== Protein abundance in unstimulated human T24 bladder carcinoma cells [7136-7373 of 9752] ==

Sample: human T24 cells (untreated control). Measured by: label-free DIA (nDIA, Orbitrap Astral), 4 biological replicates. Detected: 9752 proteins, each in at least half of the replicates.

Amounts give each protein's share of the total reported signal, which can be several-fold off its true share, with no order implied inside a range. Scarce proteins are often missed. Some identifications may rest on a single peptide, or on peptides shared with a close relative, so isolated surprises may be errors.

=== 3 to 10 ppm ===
* ABCB8
* ABHD17A
* ACAD11
* ADAT1
* ALKBH3
* ALKBH7
* ALMS1
* AMACR
* ANAPC15
* ANGEL1
* ANKRD11
* ANKRD54
* AP1AR
* APBB1IP
* APH1B
* ARHGEF10L
* ASB6
* ATAT1
* ATG14
* ATG4C
* ATRIP
* ATXN1L
* BCL2L2
* BLOC1S5
* BNIP2
* BRCA2
* C18orf21
* C3
* C4orf33
* C7orf25
* CASC3
* CCDC80
* CCPG1
* CDC6
* CDC7
* CDK10
* CDK11A
* CDKN1C
* CENPQ
* CEP135
* CEP350
* CERS5
* CHD9
* CINP
* CMTR2
* COA1
* COPZ2
* COQ3
* CORO2B
* CPNE7
* CSPG4
* CTDSPL
* CYP2U1
* DCAF4
* DDHD1
* DENND2B
* DGKE
* DHX32
* DIS3L
* DLC1
* DNAJA4
* DTX2
* DUS1L
* DXO
* ECHDC2
* EMB
* ESPL1
* FAM110A
* FAM133B
* FAM171A1
* FAM83G
* FBRS
* FBXO17
* FBXO45
* FEM1B
* FGF1
* FHOD3
* FYN
* FZD7
* GATAD1
* GBA2
* GEN1
* GIGYF1
* GJC1
* GPATCH2
* GPR137B
* GPR180
* GRAMD1A
* GRPEL2
* HDAC5
* HEATR5A
* HMGXB4
* HOOK2
* HOXB5
* HYLS1
* IFI44
* IFT57
* ING1
* KAT6A
* KCNAB1
* KCTD21
* KIF18A
* KLF3
* KLHL21
* KMT2C
* KSR1
* L3MBTL2
* LAMA3
* LAMC3
* LARP1B
* LBH
* LHFPL2
* LIPT2
* LRCH4
* LZTS2
* MACIR
* MALSU1
* MANSC1
* MAP4K3
* MCM10
* MED21
* MFSD5
* MIF4GD
* MIS18A
* MNT
* MOCS1
* MPP1
* MTIF3
* MTNAP1
* MTRES1
* MYO18B
* NARF
* NAT1
* NCBP2AS2
* NDUFB7
* NDUFV3
* NECTIN3
* NEK6
* NET1
* NFIX
* NFYA
* NR1H2
* NUDT22
* OSMR
* PABIR1
* PAXIP1
* PBLD
* PCMTD1
* PDE4D
* PGPEP1
* PHF20
* PHF20L1
* PIP5K1C
* PITPNM2
* PLEKHG2
* PLXNB1
* POC5
* PPM1L
* PPP4R4
* PRKCZ
* PTPN3
* PUS10
* REST
* RFWD3
* RGS19
* RILP
* RIN3
* ROR2
* RSAD1
* RSPRY1
* RUFY3
* RYBP
* SCAMP4
* SCAP
* SDHAF2
* SELENOK
* SENP7
* SIPA1L2
* SLC12A6
* SLC19A2
* SLC35D2
* SLC38A10
* SLC41A2
* SLC7A6OS
* SLC9A8
* SMDT1
* SMIM26
* SMPD1
* SNAP47
* SNRNP48
* SPRY2
* ST7L
* STARD10
* STS
* SUSD5
* TAFAZZIN
* TCF7L2
* TCP11L2
* TEAD3
* TFPT
* TGIF2
* THEM4
* THSD1
* TINAGL1
* TLE4
* TMCO3
* TMEM50A
* TMOD2
* TNFAIP8
* TNFRSF10A
* TNFSF10
* TNS2
* TPCN1
* TRAF3IP1
* TRAF7
* TRIM29
* TRIM44
* TRIM72
* TRPV4
* TSC22D3
* TYW1
* UBN1
* ULK3
* UNC50
* WDR20
* WIPI1
* WRAP73
* WWC2
* XRCC3
* ZBTB21
* ZBTB43
* ZDHHC6
* ZFYVE27
* ZNF316
* ZNF34
* ZNF462
* ZNF516
* ZNF721